Large ribosomal subunit protein bL19cz (At4g17560), Arabidopsis thaliana [Q8W463]

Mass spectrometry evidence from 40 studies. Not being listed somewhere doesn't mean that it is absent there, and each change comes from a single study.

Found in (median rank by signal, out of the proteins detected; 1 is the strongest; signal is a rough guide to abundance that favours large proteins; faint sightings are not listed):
- rosette	no. 640 of 4600 (2 studies, 550 to 730)
- shoot	no. 930 of 4100 (4 studies, 600 to 1600)
- leaf	no. 1200 of 2800 (11 studies, middle half 980 to 1300)
- seedling	no. 1600 of 4500 (12 studies, middle half 1200 to 1700)
- whole plant	no. 1800 of 4600 (5 studies, 540 to 2000)
- seedling (Arabidopsis thaliana with Actinacidiphila bryophytorum)	no. 1400 of 2400 (1 study)
- seedling (Arabidopsis thaliana with Actinacidiphila cocklensis)	no. 1600 of 2400 (1 study)
- seed	no. 4400 of 7800 (1 study)

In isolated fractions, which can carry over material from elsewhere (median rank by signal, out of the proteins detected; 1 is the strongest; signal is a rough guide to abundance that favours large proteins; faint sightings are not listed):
- leaf, membranes	no. 500 of 2600 (1 study)
- shoot, thylakoids	no. 630 of 2600 (1 study)
- seed, monosomes	no. 1500 of 6300 (1 study)

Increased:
- clpc1 mutant vs wild type [seedlings of Arabidopsis thaliana Col-0]: 1.8x (n=3)
- 24 h white light vs 0 h (etiolated) [whole seedlings of Arabidopsis thaliana Col-0 grown 3 days in the dark]: 3.5x (n=3)
- 48 h white light vs 0 h (etiolated) [whole seedlings of Arabidopsis thaliana Col-0 grown 3 days in the dark]: 5.5x (n=3)
- 72 h white light vs 0 h (etiolated) [whole seedlings of Arabidopsis thaliana Col-0 grown 3 days in the dark]: 6.7x (n=3)
- 96 h white light vs 0 h (etiolated) [whole seedlings of Arabidopsis thaliana Col-0 grown 3 days in the dark]: 7x (n=3)
- chs5 mutant vs Col-0 wild type, both mock-inoculated [axenic Arabidopsis thaliana seedlings grown in vitro for 24 days]: 2.7x (n=3)

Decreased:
- simultaneous copper and iron deficiency vs control [rosette leaves of hydroponically grown Arabidopsis thaliana Col-0 plants]: 2.4x (n=4)
- gnat7 knockout vs wild type [rosette leaves of 7-week-old Arabidopsis thaliana Col-0 plants grown in short days]: 1.5x (n=4)
- Cvi-0 vs Col-0, imbibed seeds, monosomal fraction [seeds of Arabidopsis thaliana accession Cvi-0 vs seeds of Arabidopsis thaliana accession Col-0]: 9.3x (n=3)
- 150 mM NaCl for 2 days vs untreated, in bes1-D [seedlings of Arabidopsis thaliana bes1-D mutant]: 4.4x (n=3)
- nitrogen starvation vs control with nitrogen [Arabidopsis thaliana Col-0 plants]: 3.1x (n=4)
- nitrogen starvation vs control with nitrogen, in atg5 knockout [Arabidopsis thaliana plants]: 31x (n=4)
- nitrogen starvation vs control with nitrogen, in atg7 knockout [Arabidopsis thaliana plants]: quantified only in atg7 control (n=4)
- nitrogen starvation vs control with nitrogen, in atg8 nine-gene mutant [Arabidopsis thaliana plants]: 37x (n=4)

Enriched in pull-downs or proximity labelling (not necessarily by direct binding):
- YFP-RH3 pull-down vs untransformed control, Pst DC3000 hrcC- inoculated [anti-GFP pull-downs from leaves of adult Arabidopsis thaliana plants inoculated with Pseudomonas syringae pv. tomato DC3000 hrcC-]: quantified only in RH3 hrcC- (n=3)
- YFP-RH3 pull-down vs untransformed control, Pst DC3000 (HopZ1a) inoculated [anti-GFP pull-downs from leaves of adult Arabidopsis thaliana plants inoculated with Pseudomonas syringae pv. tomato DC3000 (HopZ1a)]: quantified only in RH3 HopZ1a (n=3)
- ACINUS ΔRSB-TurboID pull-down vs YFP-TurboID control [streptavidin pull-downs from biotin-treated Arabidopsis thaliana seedlings expressing TurboID fusions]: 2.1x (n=3)